## TEX10 (Testis expressed 10), Chlorocebus sabaeus

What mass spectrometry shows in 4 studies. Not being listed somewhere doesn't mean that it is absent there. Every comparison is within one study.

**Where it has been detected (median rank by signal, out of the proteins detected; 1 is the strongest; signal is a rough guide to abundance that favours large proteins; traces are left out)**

* COS-7 cells | no. 2000 of 7900 (1 study)
* Vero E6 cells | no. 3000 of 5100 (2 studies, 2700 to 3200)
* Vero E6 cells (Chlorocebus sabaeus with Severe acute respiratory syndrome coronavirus 2) | no. 2800 of 4400 (3 studies, 2600 to 3100)